Succinyl-CoA:glutarate CoA-transferase (SUGCT) in Homo sapiens

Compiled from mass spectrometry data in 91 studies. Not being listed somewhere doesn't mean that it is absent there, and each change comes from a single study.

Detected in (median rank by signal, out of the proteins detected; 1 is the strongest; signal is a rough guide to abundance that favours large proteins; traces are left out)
iPSC-derived neural stem cells (Homo sapiens with Dengue virus)  rank 110 of 1500 (1 study)
iPSC-derived neural stem cells  rank 130 of 1500 (1 study)
iPSC-derived neural stem cells (Homo sapiens with Zika virus)  rank 140 of 1500 (1 study)
kidney cortex  rank 1700 of 4600 (2 studies, 1000 to 2300)
kidney tubulointerstitium  rank 2000 of 6800 (1 study)
kidney  rank 1600 of 3200 (5 studies, 1000 to 1800)
primary hepatocytes  rank 2200 of 5400 (2 studies, 2100 to 2300)
kidney tubules  rank 2200 of 5000 (1 study)
SKOV3-IP1 cells  rank 2600 of 6300 (1 study)
hepatocytes  rank 2100 of 4100 (7 studies, 1600 to 2800)
hepatocyte spheroids  rank 1900 of 3200 (1 study)
liver  rank 2600 of 5100 (11 studies, middle half 2400 to 2800)
skeletal muscle  rank 2800 of 4900 (2 studies, 2200 to 3400)
Caco-2 cells  rank 2900 of 5200 (1 study)
liver spheroids  rank 3200 of 5900 (1 study)
iPSC-derived astrocytes  rank 3500 of 6800 (3 studies, 2700 to 4400)
cerebral organoids  rank 3300 of 6100 (1 study)
Caco-2 cells (Homo sapiens with Severe acute respiratory syndrome coronavirus 2)  rank 3100 of 4900 (1 study)
right atrium  rank 3200 of 5200 (1 study)
HepG2 cells  rank 4200 of 8000 (10 studies, middle half 4000 to 5100)
HEK293T cells  rank 4300 of 8100 (3 studies, 3200 to 5500)
HEK293 cells  rank 4700 of 8400 (2 studies, 3300 to 6000)
choroid plexus organoids  rank 4200 of 6300 (1 study)
skin tumor  rank 4400 of 6500 (1 study)
iPSC-derived cardiomyocytes  rank 5100 of 8500 (2 studies, 4100 to 6100)
N/TERT-1 keratinocytes  rank 4700 of 6900 (1 study)
PC-3 cells  rank 5400 of 9000 (1 study)
MEL202 R625G-DEG cells  rank 5400 of 7900 (1 study)
D283 Med cells  rank 6400 of 9600 (1 study)
kidney tubular epithelial cells  rank 6400 of 9200 (1 study)

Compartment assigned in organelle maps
mitochondrion  NCI-H2009 cells, MRC-5 cells, liver, HEK293 cells, SGBS adipocytes
mitochondrial matrix  HCC827 cells, NCI-H322 cells

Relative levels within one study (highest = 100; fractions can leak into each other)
biliary tract cancer cell lines 100, bone cancer cell lines 54, endometrium cancer cell lines 45, autonomic ganglia cancer cell lines 35, down to haematopoietic and lymphoid cancer cell lines 11
REH cells 100, COG-LL-355h cells 86, KARPAS-45 cells 61, MHH-CALL-2 cells 52, down to COG-LL-332h cells 15
HepG2 cells 100, SNU-182 cells 56, Hep3B cells 47, HuH-1 cells 44, down to PH5CH hepatocytes 9
HepG2 cells 100, SNU-182 cells 55, Hep3B cells 47, HuH-1 cells 45, down to PH5CH cells 9

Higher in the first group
replicative senescent vs proliferative [NP-40-soluble fraction of human IMR90 lung fibroblasts]: 1.6x (n=4)
replicative senescent vs proliferative, both ATP-supplemented [NP-40-soluble fraction of human IMR90 lung fibroblasts]: 1.7x (n=4)
Inflachromene (5 days) vs untreated [proliferative early-passage human IMR90 lung fibroblasts]: 1.7x (n=3)
DMAG-17 (3 days) vs untreated [proliferative early-passage human IMR90 lung fibroblasts]: 1.8x (n=3)
induced hepatocytes vs iPSCs, both control [induced hepatocytes differentiated from human iPSCs in culture vs human induced pluripotent stem cells]: quantified only in iHep control (n=5)
day 4 vs day 0 of neuronal differentiation [H9 human embryonic stem cells differentiating into induced neurons by NGN2 induction]: 2.5x (n=2)
day 6 vs day 0 of neuronal differentiation [H9 human embryonic stem cells differentiating into induced neurons by NGN2 induction]: 2.7x (n=2)
day 8 vs day 0 of neuronal differentiation [H9 human embryonic stem cells differentiating into induced neurons by NGN2 induction]: 2.9x (n=2)
day 10 vs day 0 of neuronal differentiation [H9 human embryonic stem cells differentiating into induced neurons by NGN2 induction]: 2.7x (n=2)
day 12 vs day 0 of neuronal differentiation [H9 human embryonic stem cells differentiating into induced neurons by NGN2 induction]: 2.4x (n=2)
day 60 vs day 5 of maturation, wild type [human iPSC-derived cardiomyocytes]: 5.5x (n=3)
vvDD-IL2 vaccinia virus infection vs mock [human PANC-1 pancreatic carcinoma cells]: 1.5x (n=4)
PRLX-93936 (500 nM, 10 h) vs DMSO [human PANC-1 pancreatic cancer cells]: 1.5x (n=3)
RMC-7977 (168 h) vs DMSO [human PANC-1 pancreatic cancer cells]: 2.1x (n=3)
day 3 vs day 0 of neuronal induction, 2D culture [human ReNcell neural stem cells differentiated into neurons]: 2.3x (n=2)
day 8 vs day 0 of neuronal induction, 2D culture [human ReNcell neural stem cells differentiated into neurons]: 3x (n=2)
day 18 vs day 0 of neuronal induction, 2D culture [human ReNcell neural stem cells differentiated into neurons]: 4.8x (n=2)
differentiation for 10 days vs undifferentiated, wild type [human SH-SY5Y neuroblastoma cells]: 1.6x (n=3)

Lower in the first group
adrenocortical tumour vs normal adrenal tissue [adrenal gland tissue from children]: 2.2x (n=32)
alpha variant SARS-CoV-2 (7 days) vs not infected [human Calu-3 lung adenocarcinoma cells]: 1.4x (n=3)
iPSC 201B7 vs parental dermal fibroblasts [human induced pluripotent stem cells 201B7 vs human dermal fibroblasts HDF1388 in culture]: 3.2x (n=3)
Crohn's disease vs healthy control [intestinal biopsies (ileum or colon) from newly diagnosed, treatment-naive patients and healthy controls]: 2.3x (n=67)
chromophobe renal cell carcinoma tumour vs adjacent healthy kidney tissue [adjacent non-tumour kidney tissue from patients with chromophobe renal cell carcinoma]: quantified only in healthy kidney (n=10)
lymphocyte-rich hepatocellular carcinoma vs adjacent normal tissue [formalin-fixed paraffin-embedded liver tissue from patients with hepatocellular carcinoma]: 1.5x (n=13)
12 h after enzymatic dissociation vs undissociated monolayer [human induced pluripotent stem cell-derived retinal pigment epithelium monolayers]: 1.6x (n=3)
48 h after enzymatic dissociation vs undissociated monolayer [human induced pluripotent stem cell-derived retinal pigment epithelium monolayers]: 1.7x (n=3)
1 nM R1881 for 28 h vs DMSO [human VCaP prostate cancer cells after 2 days in hormone-deprived medium]: 1.8x (n=3)

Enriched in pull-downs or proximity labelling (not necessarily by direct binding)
AFG3L2-His pull-down vs cells without His-tagged bait [anti-His pull-downs from human HEK293T Flp-In T-REx cells after DSP cross-linking and digitonin lysis]: 2.6x (n=4)
AFG3L2 E408Q-His pull-down vs cells without His-tagged bait [anti-His pull-downs from human HEK293T Flp-In T-REx cells after DSP cross-linking and digitonin lysis]: 2.4x (n=4)

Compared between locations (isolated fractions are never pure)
nucleus vs cytosol, resting cells [Homo sapiens CD4+ T cells]: 2.6x higher (n=3)
hepatic stellate cells vs hepatocytes [Homo sapiens]: quantified only in Hepatocytes (n=3)
HepG2 cells vs PH5CH hepatocytes [Homo sapiens]: 8.4x higher (n=3)
liver sinusoidal endothelial cells vs hepatocytes [Homo sapiens]: quantified only in Hepatocytes (n=3)